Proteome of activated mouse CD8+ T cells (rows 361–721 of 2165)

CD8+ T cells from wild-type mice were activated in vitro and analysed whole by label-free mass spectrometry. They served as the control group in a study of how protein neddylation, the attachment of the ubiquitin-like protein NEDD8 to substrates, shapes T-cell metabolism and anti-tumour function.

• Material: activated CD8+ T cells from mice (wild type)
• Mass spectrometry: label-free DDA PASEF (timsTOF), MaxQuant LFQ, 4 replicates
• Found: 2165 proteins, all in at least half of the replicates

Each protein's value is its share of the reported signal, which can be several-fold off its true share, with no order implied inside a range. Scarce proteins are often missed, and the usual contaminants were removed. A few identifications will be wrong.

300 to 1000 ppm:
Gene,Protein id,Protein
Aars1,Q8BGQ7,"Alanine--tRNA ligase, cytoplasmic"
Acadl,P51174,"Long-chain specific acyl-CoA dehydrogenase, mitochondrial"
Acly,Q91V92,ATP-citrate synthase
Acot7,Q91V12,Cytosolic acyl coenzyme A thioester hydrolase
Actn1,Q7TPR4,Alpha-actinin-1
Adsl,P54822,Adenylosuccinate lyase
Adss2,P46664,Adenylosuccinate synthetase isozyme 2
Ahsa1,Q8BK64,Activator of 90 kDa heat shock protein ATPase homolog 1
Aimp1,P31230,Aminoacyl tRNA synthase complex-interacting multifunctional protein 1
Aldh18a1,Q9Z110,Delta-1-pyrroline-5-carboxylate synthase
Aldh9a1,Q9JLJ2,4-trimethylaminobutyraldehyde dehydrogenase
Arpc1b,Q9WV32,Actin-related protein 2/3 complex subunit 1B
Arpc2,Q9CVB6,Actin-related protein 2/3 complex subunit 2
Arpc3,Q9JM76,Actin-related protein 2/3 complex subunit 3
Arpc5,Q9CPW4,Actin-related protein 2/3 complex subunit 5
Asns,Q61024,Asparagine synthetase [glutamine-hydrolyzing]
Atp5mk,Q78IK2,"ATP synthase F(0) complex subunit k, mitochondrial"
Atp5pb,Q9CQQ7,"ATP synthase peripheral stalk subunit b, mitochondrial"
Atp5po,Q9DB20,"ATP synthase peripheral stalk subunit OSCP, mitochondrial"
Bax,Q07813,Apoptosis regulator BAX
Bdh1,Q80XN0,"D-beta-hydroxybutyrate dehydrogenase, mitochondrial"
Bin2,D3Z6Q9,Bridging integrator 2
Bub3,Q9WVA3,Mitotic checkpoint protein BUB3
Bzw2,Q91VK1,eIF5-mimic protein 1
Capg,P24452,Macrophage-capping protein
Caprin1,Q60865,Caprin-1
Casp3,P70677,Caspase-3
Cd44,P15379,CD44 antigen
Cdc37,Q61081,Hsp90 co-chaperone Cdc37
Cdc42,P60766,Cell division control protein 42 homolog
Cltc,Q68FD5,Clathrin heavy chain 1
Cnbp,P53996,CCHC-type zinc finger nucleic acid binding protein
Cndp2,Q9D1A2,Cytosolic non-specific dipeptidase
Cnn2,Q08093,Calponin-2
Ctsd,P18242,Cathepsin D
Cyb5b,Q9CQX2,Cytochrome b5 type B
Cycs,P62897,"Cytochrome c, somatic"
Cyrib,Q921M7,CYFIP-related Rac1 interactor B
Dazap1,Q9JII5,DAZ-associated protein 1
Dbnl,Q62418,Drebrin-like protein
Ddb1,Q3U1J4,DNA damage-binding protein 1
Ddost,O54734,Dolichyl-diphosphooligosaccharide--protein glycosyltransferase 48 kDa subunit
Ddx1,Q91VR5,ATP-dependent RNA helicase DDX1
Dhfr,P00375,Dihydrofolate reductase
Dhx9,O70133,ATP-dependent RNA helicase A
Dlst,Q9D2G2,"Dihydrolipoyllysine-residue succinyltransferase component of 2-oxoglutarate dehydrogenase complex, mitochondrial"
Dnaja1,P63037,DnaJ homolog subfamily A member 1
Dnajc9,Q91WN1,DnaJ homolog subfamily C member 9
Eif1ax/Eif1a,Q8BMJ3,"Eukaryotic translation initiation factor 1A, X-chromosomal"
Eif2s2,Q99L45,Eukaryotic translation initiation factor 2 subunit 2
Eif3a,P23116,Eukaryotic translation initiation factor 3 subunit A
Eif3c,Q8R1B4,Eukaryotic translation initiation factor 3 subunit C
Eif3d,O70194,Eukaryotic translation initiation factor 3 subunit D
Eif3e,P60229,Eukaryotic translation initiation factor 3 subunit E
Eif3g,Q9Z1D1,Eukaryotic translation initiation factor 3 subunit G
Eif3h,Q91WK2,Eukaryotic translation initiation factor 3 subunit H
Eif3i,Q9QZD9,Eukaryotic translation initiation factor 3 subunit I
Eif3j1/Eif3j2,Q3UGC7,Eukaryotic translation initiation factor 3 subunit J-A
Eif3k,Q9DBZ5,Eukaryotic translation initiation factor 3 subunit K
Eif3l,Q8QZY1,Eukaryotic translation initiation factor 3 subunit L
Eif4g1,Q6NZJ6,Eukaryotic translation initiation factor 4 gamma 1
Eif6,O55135,Eukaryotic translation initiation factor 6
Eloc,P83940,Elongin-C
Etf1,Q8BWY3,Eukaryotic peptide chain release factor subunit 1
Fam107b,Q3TGF2,Protein FAM107B
Fasn,P19096,Fatty acid synthase
Fdps,Q920E5,Farnesyl pyrophosphate synthase
Fen1,P39749,Flap endonuclease 1
Fermt3,Q8K1B8,Fermitin family homolog 3
Fkbp3,Q62446,Peptidyl-prolyl cis-trans isomerase FKBP3
Fubp1,Q91WJ8,Far upstream element-binding protein 1
G3bp1,P97855,Ras GTPase-activating protein-binding protein 1
Gart,Q64737,Trifunctional purine biosynthetic protein adenosine-3
Gbp2,Q9Z0E6,Guanylate-binding protein 2
Gimap4,Q99JY3,GTPase IMAP family member 4
Glud1,P26443,"Glutamate dehydrogenase 1, mitochondrial"
Gmps,Q3THK7,GMP synthase [glutamine-hydrolyzing]
Got1,P05201,"Aspartate aminotransferase, cytoplasmic"
Grap2,O89100,GRB2-related adaptor protein 2
Gspt1,Q8R050,Eukaryotic peptide chain release factor GTP-binding subunit ERF3A
Gtf2f1,Q3THK3,General transcription factor IIF subunit 1
H2-Q7/H2-Q9,P14429,"H-2 class I histocompatibility antigen, Q7 alpha chain"
Hcls1,P49710,Hematopoietic lineage cell-specific protein
Higd1a,Q9JLR9,"HIG1 domain family member 1A, mitochondrial"
Hint1,P70349,Adenosine 5'-monophosphoramidase HINT1
Hk2,O08528,Hexokinase-2
Hmgcs1,Q8JZK9,"Hydroxymethylglutaryl-CoA synthase, cytoplasmic"
Hnrnpdl,Q9Z130,Heterogeneous nuclear ribonucleoprotein D-like
Hnrnpul2,Q00PI9,Heterogeneous nuclear ribonucleoprotein U-like protein 2
Hspe1,Q64433,"10 kDa heat shock protein, mitochondrial"
Hsph1,Q61699,Heat shock protein 105 kDa
Ide,Q9JHR7,Insulin-degrading enzyme
Idh3a,Q9D6R2,"Isocitrate dehydrogenase [NAD] subunit alpha, mitochondrial"
Immt,Q8CAQ8,MICOS complex subunit Mic60
Ipo7,Q9EPL8,Importin-7
Iqgap1,Q9JKF1,Ras GTPase-activating-like protein IQGAP1
Irf4,Q64287,Interferon regulatory factor 4
Isyna1,Q9JHU9,Inositol-3-phosphate synthase 1
Itgb2,P11835,Integrin beta-2
Kars1,Q99MN1,Lysine--tRNA ligase
Khdrbs1,Q60749,"KH domain-containing, RNA-binding, signal transduction-associated protein 1"
Khsrp,Q3U0V1,Far upstream element-binding protein 2
Kpna3,O35344,Importin subunit alpha-4
Larp1,Q6ZQ58,La-related protein 1
Lars1,Q8BMJ2,"Leucine--tRNA ligase, cytoplasmic"
Lbr,Q3U9G9,Delta(14)-sterol reductase LBR
Lck,P06240,Proto-oncogene tyrosine-protein kinase LCK
Lmnb1,P14733,Lamin-B1
Lonp1,Q8CGK3,"Lon protease homolog, mitochondrial"
Lrrc59,Q922Q8,Leucine-rich repeat-containing protein 59
Lsp1,P19973,Lymphocyte-specific protein 1
Lyar,Q08288,Cell growth-regulating nucleolar protein
Macroh2a1,Q9QZQ8,Core histone macro-H2A.1
Magohb/Magoh,Q9CQL1,Protein mago nashi homolog 2
Manf,Q9CXI5,Mesencephalic astrocyte-derived neurotrophic factor
Mapre1,Q61166,Microtubule-associated protein RP/EB family member 1
Mat2a,Q3THS6,S-adenosylmethionine synthase isoform type-2
Matr3,Q8K310,Matrin-3
Mcm2,P97310,DNA replication licensing factor MCM2
Mcm4,P49717,DNA replication licensing factor MCM4
Mcm5,P49718,DNA replication licensing factor MCM5
Mcm7,Q61881,DNA replication licensing factor MCM7
Mki67,E9PVX6,Proliferation marker protein Ki-67
Mthfd1,Q922D8,"C-1-tetrahydrofolate synthase, cytoplasmic"
Mthfd2,P18155,"Bifunctional methylenetetrahydrofolate dehydrogenase/cyclohydrolase, mitochondrial"
Nans,Q99J77,N-acetylneuraminate-9-phosphate synthase
Nap1l4,Q78ZA7,Nucleosome assembly protein 1-like 4
Nasp,Q99MD9,Nuclear autoantigenic sperm protein
Nfkb2,Q9WTK5,Nuclear factor NF-kappa-B p100 subunit
Nop2,Q922K7,28S rRNA (cytosine-C(5))-methyltransferase
Nop56,Q9D6Z1,Nucleolar protein 56
Nop58,Q6DFW4,Nucleolar protein 58
Nsun2,Q1HFZ0,RNA cytosine C(5)-methyltransferase NSUN2
Nudc,O35685,Nuclear migration protein nudC
Nudt5,Q9JKX6,ADP-sugar pyrophosphatase
Nup85,Q8R480,Nuclear pore complex protein Nup85
Nup98,Q6PFD9,Nuclear pore complex protein Nup98-Nup96
Oat,P29758,"Ornithine aminotransferase, mitochondrial"
Otub1,Q7TQI3,Ubiquitin thioesterase OTUB1
Pabpn1,Q8CCS6,Polyadenylate-binding protein 2
Pafah1b1,P63005,Platelet-activating factor acetylhydrolase IB subunit beta
Pak2,Q8CIN4,Serine/threonine-protein kinase PAK 2
Park7,Q99LX0,Parkinson disease protein 7 homolog
Pdap1,Q3UHX2,28 kDa heat- and acid-stable phosphoprotein
Pdha1,P35486,"Pyruvate dehydrogenase E1 component subunit alpha, somatic form, mitochondrial"
Pdhb,Q9D051,"Pyruvate dehydrogenase E1 component subunit beta, mitochondrial"
Pdia4,P08003,Protein disulfide-isomerase A4
Pfas,Q5SUR0,Phosphoribosylformylglycinamidine synthase
Pfkl,P12382,"ATP-dependent 6-phosphofructokinase, liver type"
Pgm1,Q9D0F9,Phosphoglucomutase-1
Pnp,P23492,Purine nucleoside phosphorylase
Ppid,Q9CR16,Peptidyl-prolyl cis-trans isomerase D
Ppm1g,Q61074,Protein phosphatase 1G
Prdx2,Q61171,Peroxiredoxin-2
Prdx6,O08709,Peroxiredoxin-6
Prep,Q9QUR6,Prolyl endopeptidase
Prpf19,Q99KP6,Pre-mRNA-processing factor 19
Psmb2,Q9R1P3,Proteasome subunit beta type-2
Psmb7,P70195,Proteasome subunit beta type-7
Psmc1,P62192,26S proteasome regulatory subunit 4
Psmc2,P46471,26S proteasome regulatory subunit 7
Psmc3,O88685,26S proteasome regulatory subunit 6A
Psmc5,P62196,26S proteasome regulatory subunit 8
Psmc6,P62334,26S proteasome regulatory subunit 10B
Psmd11,Q8BG32,26S proteasome non-ATPase regulatory subunit 11
Psmd12,Q9D8W5,26S proteasome non-ATPase regulatory subunit 12
Psmd13,Q9WVJ2,26S proteasome non-ATPase regulatory subunit 13
Psmd14,O35593,26S proteasome non-ATPase regulatory subunit 14
Psme3,P61290,Proteasome activator complex subunit 3
Psph,Q99LS3,Phosphoserine phosphatase
Ptges3,Q9R0Q7,Prostaglandin E synthase 3
Ptpa,P58389,Serine/threonine-protein phosphatase 2A activator
Ptpn6,P29351,Tyrosine-protein phosphatase non-receptor type 6
Puf60,Q3UEB3,Poly(U)-binding-splicing factor PUF60
Qars1,Q8BML9,Glutamine--tRNA ligase
Rab11b/Rab11a,P46638,Ras-related protein Rab-11B
Rab7a,P51150,Ras-related protein Rab-7a
Rac1/Rac3,P63001,Ras-related C3 botulinum toxin substrate 1
Raly,Q64012,RNA-binding protein Raly
Rangap1,P46061,Ran GTPase-activating protein 1
Rap1b,Q99JI6,Ras-related protein Rap-1b
Rars1,Q9D0I9,"Arginine--tRNA ligase, cytoplasmic"
Rbm39,Q8VH51,RNA-binding protein 39
Rhoa/Rhoc,Q9QUI0,Transforming protein RhoA
Rpl39,P62892,Large ribosomal subunit protein eL39
Rpn2,Q9DBG6,Dolichyl-diphosphooligosaccharide--protein glycosyltransferase subunit 2
Rps27l,Q6ZWY3,Small ribosomal subunit protein eS27-like
Rps28,P62858,Small ribosomal subunit protein eS28
Rsl1d1,Q8BVY0,Ribosomal L1 domain-containing protein 1
Sae1,Q9R1T2,SUMO-activating enzyme subunit 1
Samhd1,Q60710,Deoxynucleoside triphosphate triphosphohydrolase SAMHD1
Sar1b,Q9CQC9,Small COPII coat GTPase SAR1B
Sarnp,Q9D1J3,SAP domain-containing ribonucleoprotein
Sdha,Q8K2B3,"Succinate dehydrogenase [ubiquinone] flavoprotein subunit, mitochondrial"
Sdhb,Q9CQA3,"Succinate dehydrogenase [ubiquinone] iron-sulfur subunit, mitochondrial"
Sec61b,Q9CQS8,Protein transport protein Sec61 subunit beta
Septin11,Q8C1B7,Septin-11
Septin7,O55131,Septin-7
Septin9,Q80UG5,Septin-9
Serpinb6,Q60854,Serpin B6
Sf1,Q64213,Splicing factor 1
Sf3a2,Q62203,Splicing factor 3A subunit 2
Sf3a3,Q9D554,Splicing factor 3A subunit 3
Sf3b3,Q921M3,Splicing factor 3B subunit 3
Sf3b6,P59708,Splicing factor 3B subunit 6
Sfn,O70456,14-3-3 protein sigma
Shmt1,P50431,"Serine hydroxymethyltransferase, cytosolic"
Skp1,Q9WTX5,S-phase kinase-associated protein 1
Slc25a4,P48962,ADP/ATP translocase 1
Slc2a1,P17809,"Solute carrier family 2, facilitated glucose transporter member 1"
Slc7a5,Q9Z127,Large neutral amino acids transporter small subunit 1
Snrnp70,Q62376,U1 small nuclear ribonucleoprotein 70 kDa
Snrpa1,P57784,U2 small nuclear ribonucleoprotein A'
Snrpc,Q62241,U1 small nuclear ribonucleoprotein C
Snrpd1,P62315,Small nuclear ribonucleoprotein Sm D1
Snrpe,P62305,Small nuclear ribonucleoprotein E
Snx2,Q9CWK8,Sorting nexin-2
Srrm2,Q8BTI8,Serine/arginine repetitive matrix protein 2
Srsf5,O35326,Serine/arginine-rich splicing factor 5
Ssb,P32067,Lupus La protein homolog
Ssr4,Q62186,Translocon-associated protein subunit delta
Ssrp1,Q08943,FACT complex subunit SSRP1
Stat3,P42227,Signal transducer and activator of transcription 3
Stat5a,P42230,Signal transducer and activator of transcription 5A
Strap,Q9Z1Z2,Serine-threonine kinase receptor-associated protein
Sumo2/Sumo3,P61957,Small ubiquitin-related modifier 2
Taldo1,Q93092,Transaldolase
Tars1,Q9D0R2,"Threonine--tRNA ligase 1, cytoplasmic"
Tcof1,O08784,Treacle protein
Tfrc,Q62351,Transferrin receptor protein 1
Tmpo,Q61029,"Lamina-associated polypeptide 2, isoforms beta/delta/epsilon/gamma"
Tnpo1,Q8BFY9,Transportin-1
Tomm40,Q9QYA2,Mitochondrial import receptor subunit TOM40 homolog
Top2a,Q01320,DNA topoisomerase 2-alpha
Tpm4,Q6IRU2,Tropomyosin alpha-4 chain
Tra2a,Q6PFR5,Transformer-2 protein homolog alpha
Trap1,Q9CQN1,"Heat shock protein 75 kDa, mitochondrial"
Tuba4a,P68368,Tubulin alpha-4A chain
Txn,P10639,Thioredoxin
Txnl1,Q8CDN6,Thioredoxin-like protein 1
U2af2,P26369,Splicing factor U2AF 65 kDa subunit
Uba2,Q9Z1F9,SUMO-activating enzyme subunit 2
Ube2n,P61089,Ubiquitin-conjugating enzyme E2 N
Ube2v1,Q9CZY3,Ubiquitin-conjugating enzyme E2 variant 1
Umps,P13439,Uridine 5'-monophosphate synthase
Uqcrc1,Q9CZ13,"Cytochrome b-c1 complex subunit 1, mitochondrial"
Uqcrc2,Q9DB77,"Cytochrome b-c1 complex subunit 2, mitochondrial"
Usp14,Q9JMA1,Ubiquitin carboxyl-terminal hydrolase 14
Usp5,P56399,Ubiquitin carboxyl-terminal hydrolase 5
Vars1,Q9Z1Q9,Valine--tRNA ligase
Wars1,P32921,"Tryptophan--tRNA ligase, cytoplasmic"
Xpo1,Q6P5F9,Exportin-1
Ybx3,Q9JKB3,Y-box-binding protein 3

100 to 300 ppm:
Gene,Accession,Description
Aaas,P58742,Aladin
Abce1,P61222,ATP-binding cassette sub-family E member 1
Abcf2,Q99LE6,ATP-binding cassette sub-family F member 2
Acaa2,Q8BWT1,"3-ketoacyl-CoA thiolase, mitochondrial"
Acat1,Q8QZT1,"Acetyl-CoA acetyltransferase, mitochondrial"
Adh5,P28474,Alcohol dehydrogenase class-3
Anxa11,P97384,Annexin A11
Arhgef1,Q61210,Rho guanine nucleotide exchange factor 1
Arl6ip5,Q8R5J9,PRA1 family protein 3
Atp5f1d,Q9D3D9,"ATP synthase F(1) complex subunit delta, mitochondrial"
Banf1,O54962,Barrier-to-autointegration factor
Blmh,Q8R016,Bleomycin hydrolase
Cad,B2RQC6,Multifunctional protein CAD
Cand1,Q6ZQ38,Cullin-associated NEDD8-dissociated protein 1
Casp8,O89110,Caspase-8
Cbx5,Q61686,Chromobox protein homolog 5
Cd5,P13379,T-cell surface glycoprotein CD5
Cd82,P40237,CD82 antigen
Cdk1,P11440,Cyclin-dependent kinase 1
Cdv3,Q4VAA2,Protein CDV3
Chchd2,Q9D1L0,Coiled-coil-helix-coiled-coil-helix domain-containing protein 2
Chmp4b,Q9D8B3,Charged multivesicular body protein 4b
Cope,O89079,Coatomer subunit epsilon
Cox5a,P12787,"Cytochrome c oxidase subunit 5A, mitochondrial"
Cox6c,Q9CPQ1,Cytochrome c oxidase subunit 6C
Cpsf6,Q6NVF9,Cleavage and polyadenylation specificity factor subunit 6
Ddx17,Q501J6,Probable ATP-dependent RNA helicase DDX17
Dhx15,O35286,ATP-dependent RNA helicase DHX15
Dkc1,Q9ESX5,H/ACA ribonucleoprotein complex subunit DKC1
Dlat,Q8BMF4,"Dihydrolipoyllysine-residue acetyltransferase component of pyruvate dehydrogenase complex, mitochondrial"
Dnaja2,Q9QYJ0,DnaJ homolog subfamily A member 2
Dpysl2,O08553,Dihydropyrimidinase-related protein 2
Eftud2,O08810,116 kDa U5 small nuclear ribonucleoprotein component
Eif4b,Q8BGD9,Eukaryotic translation initiation factor 4B
Eif4e,P63073,Eukaryotic translation initiation factor 4E
Eprs1,Q8CGC7,Bifunctional glutamate/proline--tRNA ligase
Esyt1,Q3U7R1,Extended synaptotagmin-1
Fam162a,Q9D6U8,Protein FAM162A
Farsb,Q9WUA2,Phenylalanine--tRNA ligase beta subunit
Ganab,Q8BHN3,Neutral alpha-glucosidase AB
Gnb1,P62874,Guanine nucleotide-binding protein G(I)/G(S)/G(T) subunit beta-1
Hars1,Q61035,"Histidine--tRNA ligase, cytoplasmic"
Hat1,Q8BY71,Histone acetyltransferase type B catalytic subunit
Hm13,Q9D8V0,Signal peptide peptidase
Hyou1,Q9JKR6,Hypoxia up-regulated protein 1
Ifng,P01580,Interferon gamma
Itgal,P24063,Integrin alpha-L
Kpna2,P52293,Importin subunit alpha-1
Lap3,Q9CPY7,Cytosol aminopeptidase
Limd2,Q8BGB5,LIM domain-containing protein 2
Lsm4,Q9QXA5,U6 snRNA-associated Sm-like protein LSm4
Lta4h,P24527,Leukotriene A-4 hydrolase
Luc7l2,Q7TNC4,Putative RNA-binding protein Luc7-like 2
Lypla1,P97823,Acyl-protein thioesterase 1
M6pr,P24668,Cation-dependent mannose-6-phosphate receptor
Mapk1,P63085,Mitogen-activated protein kinase 1
Me2,Q99KE1,"NAD-dependent malic enzyme, mitochondrial"
Mta2,Q9R190,Metastasis-associated protein MTA2
Nhp2,Q9CRB2,H/ACA ribonucleoprotein complex subunit 2
Nifk,Q91VE6,MKI67 FHA domain-interacting nucleolar phosphoprotein
Nup50,Q9JIH2,Nuclear pore complex protein Nup50
Pck2,Q8BH04,"Phosphoenolpyruvate carboxykinase [GTP], mitochondrial"
Pdcd6ip,Q9WU78,Programmed cell death 6-interacting protein
Plp2,Q9R1Q7,Proteolipid protein 2
Ppp2r2a,Q6P1F6,Serine/threonine-protein phosphatase 2A 55 kDa regulatory subunit B alpha isoform
Prdx3,P20108,"Thioredoxin-dependent peroxide reductase, mitochondrial"
Prkcsh,O08795,Glucosidase 2 subunit beta
Psmc4,P54775,26S proteasome regulatory subunit 6B
Psmd1,Q3TXS7,26S proteasome non-ATPase regulatory subunit 1
Psmd2,Q8VDM4,26S proteasome non-ATPase regulatory subunit 2
Psmd3,P14685,26S proteasome non-ATPase regulatory subunit 3
Psmd6,Q99JI4,26S proteasome non-ATPase regulatory subunit 6
Psmd7,P26516,26S proteasome non-ATPase regulatory subunit 7
Pycr2,Q922Q4,Pyrroline-5-carboxylate reductase 2
Rab2a/Rab2b,P53994,Ras-related protein Rab-2A
Rab5c,P35278,Ras-related protein Rab-5C
Rae1,Q8C570,mRNA export factor
Rbm14,Q8C2Q3,RNA-binding protein 14
Rhog,P84096,Rho-related GTP-binding protein RhoG
Rnh1,Q91VI7,Ribonuclease inhibitor
Rpa1,Q8VEE4,Replication protein A 70 kDa DNA-binding subunit
Rpl36a,P83882,Large ribosomal subunit protein eL42
Rtcb,Q99LF4,RNA-splicing ligase RtcB homolog
Septin2,P42208,Septin-2
Sf3a1,Q8K4Z5,Splicing factor 3A subunit 1
Sf3b1,Q99NB9,Splicing factor 3B subunit 1
Slc16a1,P53986,Monocarboxylate transporter 1
Smc2,Q8CG48,Structural maintenance of chromosomes protein 2
Snrnp40,Q6PE01,U5 small nuclear ribonucleoprotein 40 kDa protein
Snrpb2,Q9CQI7,U2 small nuclear ribonucleoprotein B''
Srsf10,Q9R0U0,Serine/arginine-rich splicing factor 10
Ssr1,Q9CY50,Translocon-associated protein subunit alpha
Stmn1,P54227,Stathmin
Supt16h,Q920B9,FACT complex subunit SPT16
Tcea1,P10711,Transcription elongation factor A protein 1
Tes,P47226,Testin
Themis,Q8BGW0,Protein THEMIS
Thrap3,Q569Z6,Thyroid hormone receptor-associated protein 3
Tln1,P26039,Talin-1
Tmed10,Q9D1D4,Transmembrane emp24 domain-containing protein 10
Tomm22,Q9CPQ3,Mitochondrial import receptor subunit TOM22 homolog
Tpr,F6ZDS4,Nucleoprotein TPR
Ube2k,P61087,Ubiquitin-conjugating enzyme E2 K
Uchl3/Uchl4,Q9JKB1,Ubiquitin carboxyl-terminal hydrolase isozyme L3
Uchl5,Q9WUP7,Ubiquitin carboxyl-terminal hydrolase isozyme L5
Vapa,Q9WV55,Vesicle-associated membrane protein-associated protein A
Vasp,P70460,Vasodilator-stimulated phosphoprotein
Znf22,Q9ERU3,Zinc finger protein 22